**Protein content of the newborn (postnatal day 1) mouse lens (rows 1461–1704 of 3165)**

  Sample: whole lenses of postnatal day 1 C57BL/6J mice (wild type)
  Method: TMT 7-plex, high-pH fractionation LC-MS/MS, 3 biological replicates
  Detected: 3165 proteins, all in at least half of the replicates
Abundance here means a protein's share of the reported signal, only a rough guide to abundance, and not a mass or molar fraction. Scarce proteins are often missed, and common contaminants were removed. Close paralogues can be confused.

| rank | gene | accession | name | abundance (ppm) | detected in |
| --- | --- | --- | --- | --- | --- |
| 1461 | Glb1 | P23780 | Beta-galactosidase | 14 | 3/3 |
| 1462 | Rheb | Q921J2 | GTP-binding protein Rheb | 14 | 3/3 |
| 1463 | Eif2b5 | Q8CHW4 | Translation initiation factor eIF2B subunit epsilon | 14 | 3/3 |
| 1464 | Skic8 | Q9ERF3 | Superkiller complex protein 8 | 14 | 3/3 |
| 1465 | Nop56 | Q9D6Z1 | Nucleolar protein 56 | 14 | 3/3 |
| 1466 | Tmed4 | Q8R1V4 | Transmembrane emp24 domain-containing protein 4 | 14 | 3/3 |
| 1467 | Atxn2/Atxn2l | O70305 | Ataxin-2 | 14 | 3/3 |
| 1468 | Sra1 | Q80VJ2 | Steroid receptor RNA activator 1 | 14 | 3/3 |
| 1469 | Fstl1 | Q62356 | Follistatin-related protein 1 | 14 | 3/3 |
| 1470 | Atxn2l | Q7TQH0 | Ataxin-2-like protein | 14 | 3/3 |
| 1471 | Jag1 | Q9QXX0 | Protein jagged-1 | 14 | 3/3 |
| 1472 | Mtmr9 | Q9Z2D0 | Myotubularin-related protein 9 | 14 | 3/3 |
| 1473 | Tpmt | O55060 | Thiopurine S-methyltransferase | 14 | 3/3 |
| 1474 | Guk1 | Q64520 | Guanylate kinase | 14 | 3/3 |
| 1475 | Sfxn1 | Q99JR1 | Sideroflexin-1 | 14 | 3/3 |
| 1476 | Fkbp2 | P45878 | Peptidyl-prolyl cis-trans isomerase FKBP2 | 14 | 3/3 |
| 1477 | Copz1 | P61924 | Coatomer subunit zeta-1 | 14 | 3/3 |
| 1478 | Map2k3/Map2k6 | O09110 | Dual specificity mitogen-activated protein kinase kinase 3 | 14 | 3/3 |
| 1479 | Gstm7 | Q80W21 | Glutathione S-transferase Mu 7 | 13 | 3/3 |
| 1480 | Tmem33 | Q9CR67 | Transmembrane protein 33 | 13 | 3/3 |
| 1481 | Pmvk | Q9D1G2 | Phosphomevalonate kinase | 13 | 3/3 |
| 1482 | Lsamp | Q8BLK3 | Limbic system-associated membrane protein | 13 | 3/3 |
| 1483 | Naxd | Q9CZ42 | ATP-dependent (S)-NAD(P)H-hydrate dehydratase | 13 | 3/3 |
| 1484 | Asrgl1 | Q8C0M9 | Isoaspartyl peptidase/L-asparaginase | 13 | 3/3 |
| 1485 | Trip12 | G5E870 | E3 ubiquitin-protein ligase TRIP12 | 13 | 3/3 |
| 1486 | Denr | Q9CQJ6 | Density-regulated protein | 13 | 3/3 |
| 1487 | Acads | Q07417 | Short-chain specific acyl-CoA dehydrogenase, mitochondrial | 13 | 3/3 |
| 1488 | Ap3b1 | Q9Z1T1 | AP-3 complex subunit beta-1 | 13 | 3/3 |
| 1489 | Blvrb | Q923D2 | Flavin reductase (NADPH) | 13 | 3/3 |
| 1490 | Ccar1 | Q8CH18 | Cell division cycle and apoptosis regulator protein 1 | 13 | 3/3 |
| 1491 | Selenbp1 | P17563 | Methanethiol oxidase | 13 | 3/3 |
| 1492 | Tiprl | Q8BH58 | TIP41-like protein | 13 | 3/3 |
| 1493 | Srp9 | P49962 | Signal recognition particle 9 kDa protein | 13 | 3/3 |
| 1494 | Pfkm/Pfkl | P47857 | ATP-dependent 6-phosphofructokinase, muscle type | 13 | 2/3 |
| 1495 | Hsbp1 | Q9CQZ1 | Heat shock factor-binding protein 1 | 13 | 3/3 |
| 1496 | Emb | P21995 | Embigin | 13 | 3/3 |
| 1497 | Itgav | P43406 | Integrin alpha-V | 13 | 3/3 |
| 1498 | Hnrnpll | Q921F4 | Heterogeneous nuclear ribonucleoprotein L-like | 13 | 3/3 |
| 1499 | Birc6 | O88738 | Dual E2 ubiquitin-conjugating enzyme/E3 ubiquitin-protein ligase BIRC6 | 13 | 3/3 |
| 1500 | Commd3 | Q63829 | COMM domain-containing protein 3 | 13 | 3/3 |
| 1501 | Cyp51a1 | Q8K0C4 | Lanosterol 14-alpha demethylase | 13 | 3/3 |
| 1502 | Mcm7 | Q61881 | DNA replication licensing factor MCM7 | 13 | 3/3 |
| 1503 | Adss2 | P46664 | Adenylosuccinate synthetase isozyme 2 | 13 | 3/3 |
| 1504 | Ssr4 | Q62186 | Translocon-associated protein subunit delta | 13 | 3/3 |
| 1505 | Clasp1 | Q80TV8 | CLIP-associating protein 1 | 13 | 3/3 |
| 1506 | Uba5 | Q8VE47 | Ubiquitin-like modifier-activating enzyme 5 | 13 | 3/3 |
| 1507 | Ppp3r1 | Q63810 | Calcineurin subunit B type 1 | 13 | 3/3 |
| 1508 | Plod3 | Q9R0E1 | Multifunctional procollagen lysine hydroxylase and glycosyltransferase LH3 | 13 | 3/3 |
| 1509 | Lgals3 | P16110 | Galectin-3 | 13 | 3/3 |
| 1510 | Gamt | O35969 | Guanidinoacetate N-methyltransferase | 13 | 3/3 |
| 1511 | Znrd2 | P56873 | Protein ZNRD2 | 13 | 3/3 |
| 1512 | Sipa1l3 | G3X9J0 | Signal-induced proliferation-associated 1-like protein 3 | 13 | 3/3 |
| 1513 | Mtdh | Q80WJ7 | Protein LYRIC | 13 | 3/3 |
| 1514 | Dpp8 | Q80YA7 | Dipeptidyl peptidase 8 | 13 | 3/3 |
| 1515 | Cdc34/Ube2r2 | Q8CFI2 | Ubiquitin-conjugating enzyme E2 R1 | 13 | 3/3 |
| 1516 | Cisd1 | Q91WS0 | CDGSH iron-sulfur domain-containing protein 1 | 13 | 3/3 |
| 1517 | Nup155 | Q99P88 | Nuclear pore complex protein Nup155 | 12 | 3/3 |
| 1518 | Cast | P51125 | Calpastatin | 12 | 3/3 |
| 1519 | Bag5 | Q8CI32 | BAG family molecular chaperone regulator 5 | 12 | 3/3 |
| 1520 | Clint1 | Q99KN9 | Clathrin interactor 1 | 12 | 3/3 |
| 1521 | Csk | P41241 | Tyrosine-protein kinase CSK | 12 | 3/3 |
| 1522 | Faf1 | P54731 | FAS-associated factor 1 | 12 | 3/3 |
| 1523 | Csnk2a2 | O54833 | Casein kinase II subunit alpha' | 12 | 3/3 |
| 1524 | Top2b | Q64511 | DNA topoisomerase 2-beta | 12 | 3/3 |
| 1525 | Myl6b/Myl6 | Q8CI43 | Myosin light chain 6B | 12 | 2/3 |
| 1526 | Cpsf6 | Q6NVF9 | Cleavage and polyadenylation specificity factor subunit 6 | 12 | 3/3 |
| 1527 | Dynlrb1 | P62627 | Dynein light chain roadblock-type 1 | 12 | 3/3 |
| 1528 | Ccs | Q9WU84 | Copper chaperone for superoxide dismutase | 12 | 3/3 |
| 1529 | Stt3b | Q3TDQ1 | Dolichyl-diphosphooligosaccharide--protein glycosyltransferase subunit STT3B | 12 | 3/3 |
| 1530 | Abcf3 | Q8K268 | ATP-binding cassette sub-family F member 3 | 12 | 3/3 |
| 1531 | Glrx5 | Q80Y14 | Glutaredoxin-related protein 5, mitochondrial | 12 | 3/3 |
| 1532 | Map2k4 | P47809 | Dual specificity mitogen-activated protein kinase kinase 4 | 12 | 3/3 |
| 1533 | Faf2 | Q3TDN2 | FAS-associated factor 2 | 12 | 3/3 |
| 1534 | Nup50 | Q9JIH2 | Nuclear pore complex protein Nup50 | 12 | 3/3 |
| 1535 | Acad9 | Q8JZN5 | Complex I assembly factor ACAD9, mitochondrial | 12 | 3/3 |
| 1536 | Stat5b | P42232 | Signal transducer and activator of transcription 5B | 12 | 3/3 |
| 1537 | Dctn4 | Q8CBY8 | Dynactin subunit 4 | 12 | 3/3 |
| 1538 | Ccdc124 | Q9D8X2 | Coiled-coil domain-containing protein 124 | 12 | 3/3 |
| 1539 | Atp6v1d | P57746 | V-type proton ATPase subunit D | 12 | 3/3 |
| 1540 | Acy1 | Q99JW2 | Aminoacylase-1 | 12 | 3/3 |
| 1541 | Nudt3 | Q9JI46 | Diphosphoinositol polyphosphate phosphohydrolase 1 | 12 | 3/3 |
| 1542 | Cfap36 | Q8C6E0 | Cilia- and flagella-associated protein 36 | 12 | 3/3 |
| 1543 | Lzic | Q8K3C3 | Protein LZIC | 12 | 3/3 |
| 1544 | Gabarapl2/Gabarapl1 | P60521 | Gamma-aminobutyric acid receptor-associated protein-like 2 | 12 | 2/3 |
| 1545 | Ufd1 | P70362 | Ubiquitin recognition factor in ER-associated degradation protein 1 | 12 | 3/3 |
| 1546 | Zranb2 | Q9R020 | Zinc finger Ran-binding domain-containing protein 2 | 12 | 3/3 |
| 1547 | Tm9sf4 | Q8BH24 | Transmembrane 9 superfamily member 4 | 12 | 3/3 |
| 1548 | Gtpbp1 | O08582 | GTP-binding protein 1 | 12 | 3/3 |
| 1549 | Eif2b1 | Q99LC8 | Translation initiation factor eIF2B subunit alpha | 12 | 3/3 |
| 1550 | Larp4 | Q8BWW4 | La-related protein 4 | 12 | 3/3 |
| 1551 | Cisd3 | B1AR13 | CDGSH iron-sulfur domain-containing protein 3, mitochondrial | 12 | 3/3 |
| 1552 | Tsg101 | Q61187 | Tumor susceptibility gene 101 protein | 12 | 3/3 |
| 1553 | Fam98a | Q3TJZ6 | Protein FAM98A | 12 | 3/3 |
| 1554 | Smu1 | Q3UKJ7 | WD40 repeat-containing protein SMU1 | 12 | 3/3 |
| 1555 | Pdxdc1 | Q99K01 | Pyridoxal-dependent decarboxylase domain-containing protein 1 | 12 | 3/3 |
| 1556 | Osbpl11 | Q8CI95 | Oxysterol-binding protein-related protein 11 | 12 | 3/3 |
| 1557 | Arpc1b | Q9WV32 | Actin-related protein 2/3 complex subunit 1B | 12 | 3/3 |
| 1558 | Aldh4a1 | Q8CHT0 | Delta-1-pyrroline-5-carboxylate dehydrogenase, mitochondrial | 12 | 3/3 |
| 1559 | Prrc1 | Q3UPH1 | Protein PRRC1 | 12 | 3/3 |
| 1560 | Sart3 | Q9JLI8 | Spliceosome associated factor 3, U4/U6 recycling protein | 12 | 3/3 |
| 1561 | Rdh11 | Q9QYF1 | Retinol dehydrogenase 11 | 12 | 3/3 |
| 1562 | Acin1 | Q9JIX8 | Apoptotic chromatin condensation inducer in the nucleus | 12 | 3/3 |
| 1563 | Ppp2r2c/Ppp2r2a | Q8BG02 | Serine/threonine-protein phosphatase 2A 55 kDa regulatory subunit B gamma isoform | 12 | 2/3 |
| 1564 | Ppme1 | Q8BVQ5 | Protein phosphatase methylesterase 1 | 12 | 3/3 |
| 1565 | Cpq | Q9WVJ3 | Carboxypeptidase Q | 12 | 3/3 |
| 1566 | Ero1a | Q8R180 | ERO1-like protein alpha | 12 | 3/3 |
| 1567 | Ctps2 | P70303 | CTP synthase 2 | 12 | 3/3 |
| 1568 | H2ax | P27661 | Histone H2AX | 12 | 3/3 |
| 1569 | Scamp3 | O35609 | Secretory carrier-associated membrane protein 3 | 12 | 3/3 |
| 1570 | Abhd4 | Q8VD66 | (Lyso)-N-acylphosphatidylethanolamine lipase | 12 | 3/3 |
| 1571 | Nploc4 | P60670 | Nuclear protein localization protein 4 homolog | 12 | 3/3 |
| 1572 | Amt | Q8CFA2 | Aminomethyltransferase, mitochondrial | 12 | 3/3 |
| 1573 | Scpep1 | Q920A5 | Retinoid-inducible serine carboxypeptidase | 12 | 3/3 |
| 1574 | Ttc1 | Q91Z38 | Tetratricopeptide repeat protein 1 | 12 | 3/3 |
| 1575 | Smap | Q9R0P4 | Small acidic protein | 12 | 3/3 |
| 1576 | Stk38 | Q91VJ4 | Serine/threonine-protein kinase 38 | 12 | 3/3 |
| 1577 | Lypla1 | P97823 | Acyl-protein thioesterase 1 | 12 | 3/3 |
| 1578 | Atp6v1g1 | Q9CR51 | V-type proton ATPase subunit G 1 | 12 | 3/3 |
| 1579 | Xpo5 | Q924C1 | Exportin-5 | 12 | 3/3 |
| 1580 | Kif3a | P28741 | Kinesin-like protein KIF3A | 12 | 3/3 |
| 1581 | Plpbp | Q9Z2Y8 | Pyridoxal phosphate homeostasis protein | 12 | 3/3 |
| 1582 | Vps25 | Q9CQ80 | Vacuolar protein-sorting-associated protein 25 | 12 | 3/3 |
| 1583 | Lancl1 | O89112 | Glutathione S-transferase LANCL1 | 12 | 3/3 |
| 1584 | Enah | Q03173 | Protein enabled homolog | 12 | 3/3 |
| 1585 | Uqcrh | P99028 | Cytochrome b-c1 complex subunit 6, mitochondrial | 12 | 3/3 |
| 1586 | Nenf | Q9CQ45 | Neudesin | 12 | 3/3 |
| 1587 | Brox | Q8K2Q7 | BRO1 domain-containing protein BROX | 12 | 3/3 |
| 1588 | Mdk | P12025 | Midkine | 12 | 3/3 |
| 1589 | Cyfip2 | Q5SQX6 | Cytoplasmic FMR1-interacting protein 2 | 12 | 3/3 |
| 1590 | Ncbp1 | Q3UYV9 | Nuclear cap-binding protein subunit 1 | 12 | 3/3 |
| 1591 | Gusb | P12265 | Beta-glucuronidase | 12 | 3/3 |
| 1592 | Gja3 | Q64448 | Gap junction alpha-3 protein | 11 | 3/3 |
| 1593 | Efhd2 | Q9D8Y0 | EF-hand domain-containing protein D2 | 11 | 3/3 |
| 1594 | Chchd2 | Q9D1L0 | Coiled-coil-helix-coiled-coil-helix domain-containing protein 2 | 11 | 3/3 |
| 1595 | Atp6v0d1 | P51863 | V-type proton ATPase subunit d 1 | 11 | 3/3 |
| 1596 | Tra2b | P62996 | Transformer-2 protein homolog beta | 11 | 3/3 |
| 1597 | Ppcs | Q8VDG5 | Phosphopantothenate--cysteine ligase | 11 | 3/3 |
| 1598 | Efl1 | Q8C0D5 | Elongation factor-like GTPase 1 | 11 | 3/3 |
| 1599 | Rpe/Usp9x | Q8VEE0 | Ribulose-phosphate 3-epimerase | 11 | 3/3 |
| 1600 | Cnot1 | Q6ZQ08 | CCR4-NOT transcription complex subunit 1 | 11 | 3/3 |
| 1601 | Arl1 | P61211 | ADP-ribosylation factor-like protein 1 | 11 | 3/3 |
| 1602 | Stx12 | Q9ER00 | Syntaxin-12 | 11 | 3/3 |
| 1603 | Bcar1 | Q61140 | Breast cancer anti-estrogen resistance protein 1 | 11 | 3/3 |
| 1604 | Ap1s1 | P61967 | AP-1 complex subunit sigma-1A | 11 | 3/3 |
| 1605 | U2surp | Q6NV83 | U2 snRNP-associated SURP motif-containing protein | 11 | 3/3 |
| 1606 | Prkag2/Prkag1 | Q91WG5 | 5'-AMP-activated protein kinase subunit gamma-2 | 11 | 3/3 |
| 1607 | Fahd2a | Q3TC72 | Oxaloacetate tautomerase Fahd2a, mitochondrial | 11 | 3/3 |
| 1608 | Slc39a7 | Q31125 | Zinc transporter SLC39A7 | 11 | 3/3 |
| 1609 | Nans | Q99J77 | N-acetylneuraminate-9-phosphate synthase | 11 | 3/3 |
| 1610 | Rab21 | P35282 | Ras-related protein Rab-21 | 11 | 3/3 |
| 1611 | Eps15l1 | Q60902 | Epidermal growth factor receptor substrate 15-like 1 | 11 | 3/3 |
| 1612 | Sf3b5 | Q923D4 | Splicing factor 3B subunit 5 | 11 | 3/3 |
| 1613 | Gstz1 | Q9WVL0 | Maleylacetoacetate isomerase | 11 | 3/3 |
| 1614 | Naa25 | Q8BWZ3 | N-alpha-acetyltransferase 25, NatB auxiliary subunit | 11 | 3/3 |
| 1615 | Chmp3 | Q9CQ10 | Charged multivesicular body protein 3 | 11 | 3/3 |
| 1616 | Acyp2 | P56375 | Acylphosphatase-2 | 11 | 3/3 |
| 1617 | Snap91/Picalm | Q61548 | Clathrin coat assembly protein AP180 | 11 | 3/3 |
| 1618 | Rwdd1 | Q9CQK7 | RWD domain-containing protein 1 | 11 | 3/3 |
| 1619 | Pelo | Q80X73 | Protein pelota homolog | 11 | 3/3 |
| 1620 | Wdr26 | Q8C6G8 | WD repeat-containing protein 26 | 11 | 3/3 |
| 1621 | Timm13 | P62075 | Mitochondrial import inner membrane translocase subunit Tim13 | 11 | 3/3 |
| 1622 | Pcbd2 | Q9CZL5 | Pterin-4-alpha-carbinolamine dehydratase 2 | 11 | 3/3 |
| 1623 | Folr1 | P35846 | Folate receptor alpha | 11 | 3/3 |
| 1624 | Hk1 | P17710 | Hexokinase-1 | 11 | 3/3 |
| 1625 | Parva | Q9EPC1 | Alpha-parvin | 11 | 3/3 |
| 1626 | Txnl4a | P83877 | Thioredoxin-like protein 4A | 11 | 3/3 |
| 1627 | Gns | Q8BFR4 | N-acetylglucosamine-6-sulfatase | 11 | 3/3 |
| 1628 | Letm1 | Q9Z2I0 | Mitochondrial proton/calcium exchanger protein | 11 | 3/3 |
| 1629 | Nae1 | Q8VBW6 | NEDD8-activating enzyme E1 regulatory subunit | 11 | 3/3 |
| 1630 | Ndufa11 | Q9D8B4 | NADH dehydrogenase [ubiquinone] 1 alpha subcomplex subunit 11 | 11 | 3/3 |
| 1631 | M6pr | P24668 | Cation-dependent mannose-6-phosphate receptor | 11 | 3/3 |
| 1632 | Gna11/Gnaq | P21278 | Guanine nucleotide-binding protein subunit alpha-11 | 11 | 3/3 |
| 1633 | Scamp4 | Q9JKV5 | Secretory carrier-associated membrane protein 4 | 11 | 3/3 |
| 1634 | Tmem245 | B1AZA5 | Transmembrane protein 245 | 11 | 3/3 |
| 1635 | Map2k2 | Q63932 | Dual specificity mitogen-activated protein kinase kinase 2 | 11 | 3/3 |
| 1636 | Hlcs | Q920N2 | Biotin--protein ligase | 11 | 3/3 |
| 1637 | Hspa14 | Q99M31 | Heat shock 70 kDa protein 14 | 11 | 3/3 |
| 1638 | Thumpd3 | P97770 | tRNA (guanine(6)-N(2))-methyltransferase THUMP3 | 11 | 3/3 |
| 1639 | Pin1 | Q9QUR7 | Peptidyl-prolyl cis-trans isomerase NIMA-interacting 1 | 11 | 3/3 |
| 1640 | Nrbp1 | Q99J45 | Nuclear receptor-binding protein | 11 | 3/3 |
| 1641 | Nampt | Q99KQ4 | Nicotinamide phosphoribosyltransferase | 11 | 3/3 |
| 1642 | Ipo11 | Q8K2V6 | Importin-11 | 11 | 3/3 |
| 1643 | Flot2 | Q60634 | Flotillin-2 | 11 | 3/3 |
| 1644 | Mob1b | Q8BPB0 | MOB kinase activator 1B | 11 | 3/3 |
| 1645 | Nup98 | Q6PFD9 | Nuclear pore complex protein Nup98-Nup96 | 11 | 3/3 |
| 1646 | Sh3gl1 | Q62419 | Endophilin-A2 | 11 | 3/3 |
| 1647 | Strn3 | Q9ERG2 | Striatin-3 | 11 | 3/3 |
| 1648 | Gga1 | Q8R0H9 | ADP-ribosylation factor-binding protein GGA1 | 10 | 3/3 |
| 1649 | Msh2 | P43247 | DNA mismatch repair protein Msh2 | 10 | 3/3 |
| 1650 | Sepsecs | Q6P6M7 | O-phosphoseryl-tRNA(Sec) selenium transferase | 10 | 2/3 |
| 1651 | Slc7a2 | P18581 | Cationic amino acid transporter 2 | 10 | 3/3 |
| 1652 | Tp53bp1 | P70399 | TP53-binding protein 1 | 10 | 3/3 |
| 1653 | Stag2 | O35638 | Cohesin subunit SA-2 | 10 | 3/3 |
| 1654 | Acyp1 | P56376 | Acylphosphatase-1 | 10 | 3/3 |
| 1655 | Dync1i1 | O88485 | Cytoplasmic dynein 1 intermediate chain 1 | 10 | 3/3 |
| 1656 | Actl6a | Q9Z2N8 | Actin-like protein 6A | 10 | 3/3 |
| 1657 | Qki | Q9QYS9 | KH domain-containing RNA-binding protein QKI | 10 | 3/3 |
| 1658 | Lamp2 | P17047 | Lysosome-associated membrane glycoprotein 2 | 10 | 3/3 |
| 1659 | Fkbp8 | O35465 | Peptidyl-prolyl cis-trans isomerase FKBP8 | 10 | 3/3 |
| 1660 | Srpk1 | O70551 | SRSF protein kinase 1 | 10 | 3/3 |
| 1661 | Acadsb | Q9DBL1 | Short/branched chain specific acyl-CoA dehydrogenase, mitochondrial | 10 | 3/3 |
| 1662 | Pde4d | Q01063 | 3',5'-cyclic-AMP phosphodiesterase 4D | 10 | 3/3 |
| 1663 | Xpot | Q9CRT8 | Exportin-T | 10 | 3/3 |
| 1664 | Dtd2 | Q8BHA3 | D-aminoacyl-tRNA deacylase 2 | 10 | 3/3 |
| 1665 | Mtor | Q9JLN9 | Serine/threonine-protein kinase mTOR | 10 | 3/3 |
| 1666 | Msi2/Msi1 | Q920Q6 | RNA-binding protein Musashi homolog 2 | 10 | 3/3 |
| 1667 | Ptpra | P18052 | Receptor-type tyrosine-protein phosphatase alpha | 10 | 3/3 |
| 1668 | Psmg1 | Q9JK23 | Proteasome assembly chaperone 1 | 10 | 3/3 |
| 1669 | Znf706 | Q9D115 | Zinc finger protein 706 | 10 | 3/3 |
| 1670 | Itgb5 | O70309 | Integrin beta-5 | 10 | 3/3 |
| 1671 | Nras/Kras | P08556 | GTPase NRas | 10 | 2/3 |
| 1672 | Pdcd10 | Q8VE70 | Programmed cell death protein 10 | 10 | 3/3 |
| 1673 | Mecr | Q9DCS3 | Enoyl-[acyl-carrier-protein] reductase, mitochondrial | 10 | 3/3 |
| 1674 | Xrcc6 | P23475 | X-ray repair cross-complementing protein 6 | 10 | 3/3 |
| 1675 | Mycbp | Q9EQS3 | c-Myc-binding protein | 10 | 3/3 |
| 1676 | Me2 | Q99KE1 | NAD-dependent malic enzyme, mitochondrial | 10 | 3/3 |
| 1677 | Casp3 | P70677 | Caspase-3 | 10 | 3/3 |
| 1678 | Mtx1 | P47802 | Metaxin-1 | 10 | 3/3 |
| 1679 | Armc10 | Q9D0L7 | Armadillo repeat-containing protein 10 | 10 | 3/3 |
| 1680 | Psph | Q99LS3 | Phosphoserine phosphatase | 9.9 | 3/3 |
| 1681 | Hdgfl2 | Q3UMU9 | Hepatoma-derived growth factor-related protein 2 | 9.9 | 3/3 |
| 1682 | Nup214 | Q80U93 | Nuclear pore complex protein Nup214 | 9.9 | 3/3 |
| 1683 | Stxbp6 | Q8R3T5 | Syntaxin-binding protein 6 | 9.9 | 3/3 |
| 1684 | Dlg1/Dlg4 | Q811D0 | Disks large homolog 1 | 9.9 | 3/3 |
| 1685 | Lsm2 | O35900 | U6 snRNA-associated Sm-like protein LSm2 | 9.9 | 3/3 |
| 1686 | Eny2 | Q9JIX0 | Transcription and mRNA export factor ENY2 | 9.9 | 3/3 |
| 1687 | Trap1 | Q9CQN1 | Heat shock protein 75 kDa, mitochondrial | 9.9 | 3/3 |
| 1688 | Timm44 | O35857 | Mitochondrial import inner membrane translocase subunit TIM44 | 9.8 | 3/3 |
| 1689 | Ralb/Rala | Q9JIW9 | Ras-related protein Ral-B | 9.8 | 2/3 |
| 1690 | Aip | O08915 | AH receptor-interacting protein | 9.8 | 3/3 |
| 1691 | Palld | Q9ET54 | Palladin | 9.8 | 3/3 |
| 1692 | Nfu1 | Q9QZ23 | NFU1 iron-sulfur cluster scaffold homolog, mitochondrial | 9.8 | 3/3 |
| 1693 | Scrn2 | Q8VCA8 | Secernin-2 | 9.7 | 3/3 |
| 1694 | Smarca4 | Q3TKT4 | SWI/SNF-related matrix-associated actin-dependent regulator of chromatin subfamily A member 4 | 9.7 | 3/3 |
| 1695 | Rab3a/Rab8b/Rab8a | P63011 | Ras-related protein Rab-3A | 9.7 | 3/3 |
| 1696 | Dctn5 | Q9QZB9 | Dynactin subunit 5 | 9.6 | 3/3 |
| 1697 | Csad | Q9DBE0 | Cysteine sulfinic acid decarboxylase | 9.6 | 3/3 |
| 1698 | Serpina1a/Serpina1b/Serpina1e | P07758 | Alpha-1-antitrypsin 1-1 | 9.6 | 3/3 |
| 1699 | Cherp | Q8CGZ0 | Calcium homeostasis endoplasmic reticulum protein | 9.6 | 3/3 |
| 1700 | Ap3m1 | Q9JKC8 | AP-3 complex subunit mu-1 | 9.5 | 3/3 |
| 1701 | Sart1/Sart3/Ube2l3 | Q9Z315 | U4/U6.U5 tri-snRNP-associated protein 1 | 9.5 | 3/3 |
| 1702 | Eif2b2 | Q99LD9 | Translation initiation factor eIF2B subunit beta | 9.5 | 3/3 |
| 1703 | Lsm6 | P62313 | U6 snRNA-associated Sm-like protein LSm6 | 9.5 | 3/3 |
| 1704 | Dhfr | P00375 | Dihydrofolate reductase | 9.5 | 3/3 |